# Chlorocebus sabaeus HSPB8 (Heat shock protein family B (small) member 8)

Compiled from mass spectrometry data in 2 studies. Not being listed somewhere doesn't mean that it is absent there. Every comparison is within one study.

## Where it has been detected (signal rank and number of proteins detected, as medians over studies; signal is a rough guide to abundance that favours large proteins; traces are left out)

- COS-7 cells  rank 2000 of 7900 (1 study)
- Vero E6 cells (Chlorocebus sabaeus with Severe acute respiratory syndrome coronavirus 2)  rank 3100 of 6100 (1 study)
- Vero E6 cells  rank 3200 of 6100 (1 study)